**Metabolites and lipids detected in human pleural mesothelioma cell lines**

Cell lines derived from tumours of the pleura, mainly malignant mesothelioma, were cultured without treatment and profiled by LC-MS for polar metabolites and lipids. Mesothelioma arises from the lining of the chest cavity and is often linked to asbestos exposure.

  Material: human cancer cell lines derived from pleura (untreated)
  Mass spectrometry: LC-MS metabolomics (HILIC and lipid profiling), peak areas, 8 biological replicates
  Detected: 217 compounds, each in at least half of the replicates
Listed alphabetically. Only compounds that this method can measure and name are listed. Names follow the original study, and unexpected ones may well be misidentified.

  1-Methylnicotinamide
  2'-Deoxyadenosine
  2'-Deoxycytidine
  2-Aminoadipic acid
  2-Hydroxybutyric acid
  2-Hydroxyglutaric acid
  2-Oxoglutaric acid
  3-Methyladipic acid or Pimelic acid
  3-Phosphoglyceric acid
  4-Pyridoxic acid
  5-Hydroxyindoleacetic acid
  6-Phosphogluconic acid
  Acetylcholine
  Acetylglycine
  Aconitic acid
  Adenine
  Adenosine
  Adipic acid
  Alanine
  Allantoin
  AMP
  Anserine
  Anthranilic acid
  Arginine
  Asparagine
  Aspartic acid
  beta-Alanine
  Betaine
  Butyrylcarnitine or Isobutyrylcarnitine
  cAMP
  CAR 12:0
  CAR 14:0
  CAR 16:0
  CAR 18:0
  CAR 18:1
  CAR 20:4
  CAR 2:0
  CAR 3:0
  CAR 3:0;DC
  CAR 6:0
  Carnitine
  Carnosine
  CE 14:0
  CE 16:0
  CE 16:1
  CE 18:0
  CE 18:1
  CE 18:2
  CE 18:3
  CE 20:3
  CE 20:4
  CE 20:5
  CE 22:6
  Choline
  Citric acid
  Citrulline
  CMP
  Creatine
  Creatinine
  Cystathionine
  Cytidine
  dCMP
  DG 34:1
  DG 34:2
  DG 36:1
  DG 36:2
  Dihydroxyacetone phosphate or Glyceraldehyde 3-phosphate
  Dimethylglycine
  Erythrose 4-phosphate
  Fumaric acid or Maleic acid or 2-Oxoisovaleric acid
  GABA
  Gamma-butyrobetaine
  Glucuronic acid
  Glutamic acid
  Glutamine
  Glutathione
  Glutathione disulfide
  Glycerol 3-phosphate
  Glycerophosphocholine
  Glycine
  Glycodeoxycholic acid or Glycochenodeoxycholic acid
  GMP
  Guanosine
  Heptanoylcarnitine
  Hexose
  Hexose phosphate
  Hippuric acid
  Histidine
  Homocysteine
  Hydroxyproline
  Hypoxanthine
  Inosine
  Inositol
  Isocitric acid
  Isoleucine
  Kynurenic acid
  Kynurenine
  Lactic acid
  Leucine
  LPC 14:0
  LPC 16:0
  LPC 16:1
  LPC 18:0
  LPC 18:1
  LPC 18:2
  LPC 20:3
  LPC 20:4
  LPC 22:6
  LPE 16:0
  LPE 18:0
  LPE 18:1
  LPE 20:4
  LPE 22:6
  Lysine
  Malic acid
  Malondialdehyde
  Methionine
  Methionine sulfoxide
  N-Carbamoyl-beta-alanine
  NAD+
  NADP+
  Nicotinamide
  NMMA
  Ornithine
  Oxalic acid
  Pantothenic acid
  PC 32:0
  PC 32:1
  PC 32:2
  PC 34:1
  PC 34:2
  PC 34:3
  PC 34:4
  PC 36:1
  PC 36:2
  PC 36:3
  PC 36:4
  PC 38:2
  PC 38:4
  PC 38:5
  PC 38:6
  PC 40:6
  Phenylalanine
  Phosphocreatine
  Phosphoenolpyruvic acid
  Proline
  Putrescine
  Pyroglutamic acid
  Ribose 5-phosphate or Ribulose 5-phosphate
  S-Adenosylhomocysteine
  Sarcosine
  Serine
  Serotonin
  SM 34:1;O2
  SM 34:2;O2
  SM 40:1;O2
  SM with a 14:0 acyl chain
  SM with a 18:0 acyl chain
  SM with a 18:1 acyl chain
  SM with a 18:2 acyl chain
  SM with a 22:1 acyl chain
  SM with a 24:0 acyl chain
  SM with a 24:1 acyl chain
  Sorbitol
  Succinic acid or Methylmalonic acid
  Symmetric dimethylarginine or Asymmetric dimethylarginine
  Taurine
  Taurocholic acid
  Taurodeoxycholic acid or Taurochenodeoxycholic acid
  TG 46:0
  TG 46:1
  TG 46:2
  TG 48:0
  TG 48:1
  TG 48:2
  TG 48:3
  TG 50:0
  TG 50:1
  TG 50:2
  TG 50:3
  TG 52:1
  TG 52:2
  TG 52:3
  TG 52:4
  TG 52:5
  TG 54:1
  TG 54:2
  TG 54:3
  TG 54:4
  TG 54:5
  TG 54:6
  TG 54:7
  TG 56:2
  TG 56:3
  TG 56:4
  TG 56:5
  TG 56:6
  TG 56:7
  TG 56:8
  TG 58:6
  TG 58:7
  TG 58:8
  Thiamine
  Threonine
  Thymidine
  Thymine
  Tryptophan
  Tyrosine
  UDP-galactose or UDP-glucose
  UMP
  Uracil
  Uric acid
  Uridine
  Valerylcarnitine or Isovalerylcarnitine or 2-Methylbutyroylcarnitine
  Valine
  Xanthine
  Xanthosine

The profile covers amino acids, nucleotides, TCA-cycle intermediates, acylcarnitines and many glycerolipid and sphingolipid species. The lines span epithelioid and sarcomatoid forms, so the group is biologically mixed.